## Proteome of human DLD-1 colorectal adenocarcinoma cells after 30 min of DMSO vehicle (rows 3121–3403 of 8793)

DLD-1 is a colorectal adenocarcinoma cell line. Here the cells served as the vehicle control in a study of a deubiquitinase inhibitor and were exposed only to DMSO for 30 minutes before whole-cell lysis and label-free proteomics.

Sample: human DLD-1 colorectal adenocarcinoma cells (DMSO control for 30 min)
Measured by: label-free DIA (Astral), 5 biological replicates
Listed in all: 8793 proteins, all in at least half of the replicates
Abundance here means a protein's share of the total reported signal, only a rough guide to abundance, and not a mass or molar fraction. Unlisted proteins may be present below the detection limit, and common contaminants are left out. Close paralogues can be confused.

rank,symbol,description,abundance (ppm)
3121,ELMOD2,ELMO domain-containing protein 2,29
3122,MRPL16,Large ribosomal subunit protein uL16m,29
3123,ENPP4,Bis(5'-adenosyl)-triphosphatase ENPP4,29
3124,SUN1,SUN domain-containing protein 1,29
3125,ERC1,ELKS/Rab6-interacting/CAST family member 1,29
3126,MAX,Protein max,29
3127,DDX50,ATP-dependent RNA helicase DDX50,29
3128,TRMT1L,tRNA (guanine(27)-N(2))-dimethyltransferase,29
3129,DOHH,Deoxyhypusine hydroxylase,29
3130,PCNT,Pericentrin,29
3131,CNOT2,CCR4-NOT transcription complex subunit 2,29
3132,MRPS9,Small ribosomal subunit protein uS9m,29
3133,PCBD1,Pterin-4-alpha-carbinolamine dehydratase,29
3134,UBR2,E3 ubiquitin-protein ligase UBR2,29
3135,LEO1,RNA polymerase-associated protein LEO1,29
3136,GTSE1,G2 and S phase-expressed protein 1,29
3137,CFAP298,Cilia- and flagella-associated protein 298,29
3138,RPP25L,Ribonuclease P protein subunit p25-like protein,29
3139,SEC62,Translocation protein SEC62,29
3140,SEL1L,Protein sel-1 homolog 1,29
3141,TRIM33,E3 ubiquitin-protein ligase TRIM33,29
3142,C19orf25,UPF0449 protein C19orf25,29
3143,SEC24A,Protein transport protein Sec24A,29
3144,MRFAP1,MORF4 family-associated protein 1,28
3145,EXOC7,Exocyst complex component 7,28
3146,PPP6R2,Serine/threonine-protein phosphatase 6 regulatory subunit 2,28
3147,BCL7C,B-cell CLL/lymphoma 7 protein family member C,28
3148,SMYD5,Protein-lysine N-trimethyltransferase SMYD5,28
3149,MDC1,Mediator of DNA damage checkpoint protein 1,28
3150,GCAT,"2-amino-3-ketobutyrate coenzyme A ligase, mitochondrial",28
3151,SVIP,Small VCP/p97-interacting protein,28
3152,NAPG,Gamma-soluble NSF attachment protein,28
3153,EVPL,Envoplakin,28
3154,CEP43,Centrosomal protein 43,28
3155,LYPLAL1,Lysophospholipase-like protein 1,28
3156,MRPL40,Large ribosomal subunit protein mL40,28
3157,LSM14B,Protein LSM14 homolog B,28
3158,MPP7,MAGUK p55 subfamily member 7,28
3159,PDE6D,"Retinal rod rhodopsin-sensitive cGMP 3',5'-cyclic phosphodiesterase subunit delta",28
3160,COMMD3,COMM domain-containing protein 3,28
3161,COX7A2L,"Cytochrome c oxidase subunit 7A2-like, mitochondrial",28
3162,NIBAN1,Protein Niban 1,28
3163,RBM7,RNA-binding protein 7,28
3164,HSD17B7,3-keto-steroid reductase/17-beta-hydroxysteroid dehydrogenase 7,28
3165,SLC4A7,Sodium bicarbonate cotransporter 3,28
3166,ATP13A1,Endoplasmic reticulum transmembrane helix translocase,28
3167,RSF1,Remodeling and spacing factor 1,28
3168,RSRC2,Arginine/serine-rich coiled-coil protein 2,28
3169,EPB41L1,Band 4.1-like protein 1,28
3170,HEATR3,HEAT repeat-containing protein 3,28
3171,FERMT2,Fermitin family homolog 2,28
3172,MAP2K3,Dual specificity mitogen-activated protein kinase kinase 3,28
3173,SLC30A1,Proton-coupled zinc antiporter SLC30A1,28
3174,GTF3C5,General transcription factor 3C polypeptide 5,28
3175,UTRN,Utrophin,28
3176,MBD2,Methyl-CpG-binding domain protein 2,28
3177,PRR15L,Proline-rich protein 15-like protein,28
3178,PACSIN3,Protein kinase C and casein kinase substrate in neurons protein 3,28
3179,NCR3LG1,Natural cytotoxicity triggering receptor 3 ligand 1,28
3180,PAXX,Protein PAXX,28
3181,HIKESHI,Protein Hikeshi,28
3182,SHPK,Sedoheptulokinase,28
3183,TRIP4,Activating signal cointegrator 1,28
3184,HDHD2,Haloacid dehalogenase-like hydrolase domain-containing protein 2,28
3185,MAGI1,"Membrane-associated guanylate kinase, WW and PDZ domain-containing protein 1",28
3186,NELFA,Negative elongation factor A,28
3187,MORF4L2,Mortality factor 4-like protein 2,28
3188,RMDN3,Regulator of microtubule dynamics protein 3,28
3189,C1orf122,Uncharacterized protein C1orf122,28
3190,MRPL24,Large ribosomal subunit protein uL24m,28
3191,NMRAL1,NmrA-like family domain-containing protein 1,28
3192,RNF13,E3 ubiquitin-protein ligase RNF13,28
3193,MRPL51,Large ribosomal subunit protein mL51,27
3194,STRN,Striatin,27
3195,CPD,Carboxypeptidase D,27
3196,LHPP,Phospholysine phosphohistidine inorganic pyrophosphate phosphatase,27
3197,RHEB,GTP-binding protein Rheb,27
3198,MYO1E,Unconventional myosin-Ie,27
3199,CPPED1,Serine/threonine-protein phosphatase CPPED1,27
3200,TASOR,Protein TASOR,27
3201,PDE4DIP,Myomegalin,27
3202,RRP8,Ribosomal RNA-processing protein 8,27
3203,TMED1,Transmembrane emp24 domain-containing protein 1,27
3204,PRC1,Protein regulator of cytokinesis 1,27
3205,TUBGCP3,Gamma-tubulin complex component 3,27
3206,DDX51,ATP-dependent RNA helicase DDX51,27
3207,MAP3K20,Mitogen-activated protein kinase kinase kinase 20,27
3208,SOX9,Transcription factor SOX-9,27
3209,GLA,Alpha-galactosidase A,27
3210,EIPR1,EARP and GARP complex-interacting protein 1,27
3211,MOB4,MOB-like protein phocein,27
3212,NUP88,Nuclear pore complex protein Nup88,27
3213,MAD1L1,Mitotic spindle assembly checkpoint protein MAD1,27
3214,GCDH,"Glutaryl-CoA dehydrogenase, mitochondrial",27
3215,GRHL2,Grainyhead-like protein 2 homolog,27
3216,ESF1,ESF1 homolog,27
3217,TPMT,Thiopurine S-methyltransferase,27
3218,NCOA5,Nuclear receptor coactivator 5,27
3219,CENPF,Centromere protein F,27
3220,ALG1,Chitobiosyldiphosphodolichol beta-mannosyltransferase,27
3221,NEDD4L,E3 ubiquitin-protein ligase NEDD4-like,27
3222,CHMP3,Charged multivesicular body protein 3,27
3223,NLE1,Notchless protein homolog 1,27
3224,CALCOCO2,Calcium-binding and coiled-coil domain-containing protein 2,27
3225,GET4,Golgi to ER traffic protein 4 homolog,27
3226,CASP8,Caspase-8,27
3227,MTA1,Metastasis-associated protein MTA1,27
3228,RACGAP1,Rac GTPase-activating protein 1,27
3229,ISCA2,"Iron-sulfur cluster assembly 2 homolog, mitochondrial",27
3230,PPP1R13L,RelA-associated inhibitor,27
3231,ACP2,Lysosomal acid phosphatase,27
3232,NUDCD3,NudC domain-containing protein 3,27
3233,PARP14,Protein mono-ADP-ribosyltransferase PARP14,27
3234,WNK1,Serine/threonine-protein kinase WNK1,27
3235,MPRIP,Myosin phosphatase Rho-interacting protein,27
3236,ANKMY2,Ankyrin repeat and MYND domain-containing protein 2,27
3237,RPP38,Ribonuclease P protein subunit p38,27
3238,DPP9,Dipeptidyl peptidase 9,27
3239,ZC3H11A,Zinc finger CCCH domain-containing protein 11A,27
3240,DDX3Y,ATP-dependent RNA helicase DDX3Y,27
3241,ANK3,Ankyrin-3,27
3242,BCAR1,Breast cancer anti-estrogen resistance protein 1,27
3243,FLAD1,FAD synthase,27
3244,AMPD2,AMP deaminase 2,27
3245,TMEM11,"Transmembrane protein 11, mitochondrial",27
3246,SMARCAL1,SWI/SNF-related matrix-associated actin-dependent regulator of chromatin subfamily A-like protein 1,27
3247,C5orf22,UPF0489 protein C5orf22,27
3248,PRMT3,Protein arginine N-methyltransferase 3,27
3249,PELO,Protein pelota homolog,27
3250,TOE1,Target of EGR1 protein 1,27
3251,MBD3,Methyl-CpG-binding domain protein 3,27
3252,FNTA,Protein farnesyltransferase/geranylgeranyltransferase type-1 subunit alpha,27
3253,RBBP9,Serine hydrolase RBBP9,27
3254,RPS6KA3,Ribosomal protein S6 kinase alpha-3,27
3255,CTSA,Lysosomal protective protein,27
3256,CALB2,Calretinin,27
3257,MRPS17,Small ribosomal subunit protein uS17m,26
3258,TAP1,Antigen peptide transporter 1,26
3259,TRMT10A,tRNA methyltransferase 10 homolog A,26
3260,NDUFC1,"NADH dehydrogenase [ubiquinone] 1 subunit C1, mitochondrial",26
3261,TOMM7,Mitochondrial import receptor subunit TOM7 homolog,26
3262,TACC3,Transforming acidic coiled-coil-containing protein 3,26
3263,SNX27,Sorting nexin-27,26
3264,GAN,Gigaxonin,26
3265,YIPF6,Protein YIPF6,26
3266,TTC19,"Tetratricopeptide repeat protein 19, mitochondrial",26
3267,PHC2,Polyhomeotic-like protein 2,26
3268,OSGEP,tRNA N6-adenosine threonylcarbamoyltransferase,26
3269,PPHLN1,Periphilin-1,26
3270,PSME4,Proteasome activator complex subunit 4,26
3271,DCTN3,Dynactin subunit 3,26
3272,SMG1,Serine/threonine-protein kinase SMG1,26
3273,NUP188,Nucleoporin NUP188,26
3274,TARS2,"Threonine--tRNA ligase, mitochondrial",26
3275,USP8,Ubiquitin carboxyl-terminal hydrolase 8,26
3276,USP47,Ubiquitin carboxyl-terminal hydrolase 47,26
3277,URI1,Unconventional prefoldin RPB5 interactor 1,26
3278,CCDC50,Coiled-coil domain-containing protein 50,26
3279,PVR,Poliovirus receptor,26
3280,SEPTIN10,Septin-10,26
3281,COMMD4,COMM domain-containing protein 4,26
3282,RAB43,Ras-related protein Rab-43,26
3283,MRPL17,Large ribosomal subunit protein bL17m,26
3284,CEP170,Centrosomal protein of 170 kDa,26
3285,CRTAP,Cartilage-associated protein,26
3286,PTPN2,Tyrosine-protein phosphatase non-receptor type 2,26
3287,SCPEP1,Retinoid-inducible serine carboxypeptidase,26
3288,POLD2,DNA polymerase delta subunit 2,26
3289,RB1,Retinoblastoma-associated protein,26
3290,VPS33A,Vacuolar protein sorting-associated protein 33A,26
3291,MGMT,Methylated-DNA--protein-cysteine methyltransferase,26
3292,EGFR,Epidermal growth factor receptor,26
3293,CD276,CD276 antigen,26
3294,MAP4K4,Mitogen-activated protein kinase kinase kinase kinase 4,26
3295,RABGAP1,Rab GTPase-activating protein 1,26
3296,TSEN15,tRNA-splicing endonuclease subunit Sen15,26
3297,CCP110,Centriolar coiled-coil protein of 110 kDa,26
3298,DNAJB12,DnaJ homolog subfamily B member 12,26
3299,XPO4,Exportin-4,26
3300,RRAS,Ras-related protein R-Ras,26
3301,HDHD3,Haloacid dehalogenase-like hydrolase domain-containing protein 3,26
3302,METTL16,RNA N(6)-adenosine-methyltransferase METTL16,26
3303,TIMM17B,Mitochondrial import inner membrane translocase subunit Tim17-B,26
3304,GATAD2B,Transcriptional repressor p66-beta,26
3305,COQ9,"Ubiquinone biosynthesis protein COQ9, mitochondrial",26
3306,MRPS5,Small ribosomal subunit protein uS5m,26
3307,PFKFB2,"6-phosphofructo-2-kinase/fructose-2,6-bisphosphatase 2",26
3308,VPS16,Vacuolar protein sorting-associated protein 16 homolog,26
3309,SPATS2L,SPATS2-like protein,26
3310,SMG9,Nonsense-mediated mRNA decay factor SMG9,26
3311,ARL2,ADP-ribosylation factor-like protein 2,26
3312,EPN1,Epsin-1,26
3313,ARK2N,Protein ARK2N,26
3314,RHOF,Rho-related GTP-binding protein RhoF,26
3315,AACS,Acetoacetyl-CoA synthetase,26
3316,ERO1B,ERO1-like protein beta,26
3317,RABGGTA,Geranylgeranyl transferase type-2 subunit alpha,26
3318,NUDT16L1,Tudor-interacting repair regulator protein,26
3319,SAP30,Histone deacetylase complex subunit SAP30,26
3320,DHX36,ATP-dependent DNA/RNA helicase DHX36,26
3321,GLB1L2,Beta-galactosidase-1-like protein 2,26
3322,ACOT13,Acyl-coenzyme A thioesterase 13,26
3323,HIP1R,Huntingtin-interacting protein 1-related protein,26
3324,POLD3,DNA polymerase delta subunit 3,26
3325,GCHFR,GTP cyclohydrolase 1 feedback regulatory protein,26
3326,MRPS24,Small ribosomal subunit protein uS3m,26
3327,SLC4A1AP,Kanadaptin,26
3328,CCDC59,Thyroid transcription factor 1-associated protein 26,26
3329,MEA1,Male-enhanced antigen 1,26
3330,PTK2,Focal adhesion kinase 1,26
3331,SMN1,Survival motor neuron protein,26
3332,MT-ND1,NADH-ubiquinone oxidoreductase chain 1,25
3333,HAUS8,HAUS augmin-like complex subunit 8,25
3334,ELOVL1,Very long chain fatty acid elongase 1,25
3335,GSDMD,Gasdermin-D,25
3336,RPAP1,RNA polymerase II-associated protein 1,25
3337,CLDN3,Claudin-3,25
3338,LAGE3,EKC/KEOPS complex subunit LAGE3,25
3339,RAB3GAP2,Rab3 GTPase-activating protein non-catalytic subunit,25
3340,ADPGK,ADP-dependent glucokinase,25
3341,SEPTIN6,Septin-6,25
3342,NCBP3,Nuclear cap-binding protein subunit 3,25
3343,NDUFA12,NADH dehydrogenase [ubiquinone] 1 alpha subcomplex subunit 12,25
3344,GSTT1,Glutathione S-transferase theta-1,25
3345,ARHGEF2,Rho guanine nucleotide exchange factor 2,25
3346,HMOX1,Heme oxygenase 1,25
3347,BIRC6,Dual E2 ubiquitin-conjugating enzyme/E3 ubiquitin-protein ligase BIRC6,25
3348,NOP9,Nucleolar protein 9,25
3349,GK,Glycerol kinase,25
3350,RHOT2,Mitochondrial Rho GTPase 2,25
3351,AAMP,Angio-associated migratory cell protein,25
3352,LARS2,"Leucine--tRNA ligase, mitochondrial",25
3353,HAUS7,HAUS augmin-like complex subunit 7,25
3354,SLC44A1,Choline transporter-like protein 1,25
3355,FAH,Fumarylacetoacetase,25
3356,DDAH2,Putative hydrolase DDAH2,25
3357,MARCHF5,E3 ubiquitin-protein ligase MARCHF5,25
3358,BCL2L1,Bcl-2-like protein 1,25
3359,SNX8,Sorting nexin-8,25
3360,ANKLE2,Ankyrin repeat and LEM domain-containing protein 2,25
3361,CWC22,Pre-mRNA-splicing factor CWC22 homolog,25
3362,C17orf75,Protein Njmu-R1,25
3363,CLIC3,Chloride intracellular channel protein 3,25
3364,GDA,Guanine deaminase,25
3365,SCAF4,SR-related and CTD-associated factor 4,25
3366,RNF25,E3 ubiquitin-protein ligase RNF25,25
3367,SMPD4,Sphingomyelin phosphodiesterase 4,25
3368,WTAP,Pre-mRNA-splicing regulator WTAP,25
3369,NOL12,Nucleolar protein 12,25
3370,TFIP11,Tuftelin-interacting protein 11,25
3371,TASOR2,Protein TASOR 2,25
3372,ACTR10,Actin-related protein 10,25
3373,CCNT1,Cyclin-T1,25
3374,PML,Protein PML,25
3375,NR2C2AP,Nuclear receptor 2C2-associated protein,25
3376,USP19,Ubiquitin carboxyl-terminal hydrolase 19,25
3377,RNF40,E3 ubiquitin-protein ligase BRE1B,25
3378,GTPBP10,GTP-binding protein 10,25
3379,ZFP91,E3 ubiquitin-protein ligase ZFP91,25
3380,PPFIA1,Liprin-alpha-1,25
3381,DFFB,DNA fragmentation factor subunit beta,25
3382,RIOX2,Ribosomal oxygenase 2,25
3383,CIP2A,Protein CIP2A,25
3384,URB2,Unhealthy ribosome biogenesis protein 2 homolog,25
3385,RRAGA,Ras-related GTP-binding protein A,25
3386,ABHD12,Lysophosphatidylserine lipase ABHD12,25
3387,PTGR2,Prostaglandin reductase 2,25
3388,ZBTB38,Zinc finger and BTB domain-containing protein 38,25
3389,UXT,Protein UXT,25
3390,NARS2,Asparaginyl-tRNA synthetase,25
3391,TLN2,Talin-2,25
3392,NDUFAF3,NADH dehydrogenase [ubiquinone] 1 alpha subcomplex assembly factor 3,24
3393,CLPB,Mitochondrial disaggregase,24
3394,MLH1,DNA mismatch repair protein Mlh1,24
3395,NDE1,Nuclear distribution protein nudE homolog 1,24
3396,GTF3C2,General transcription factor 3C polypeptide 2,24
3397,PDPK1,3-phosphoinositide-dependent protein kinase 1,24
3398,PALS2,Protein PALS2,24
3399,BABAM2,BRISC and BRCA1-A complex member 2,24
3400,KIF1B,Kinesin-like protein KIF1B,24
3401,REEP6,Receptor expression-enhancing protein 6,24
3402,DNAJC19,Mitochondrial import inner membrane translocase subunit TIM14,24
3403,RBM34,RNA-binding protein 34,24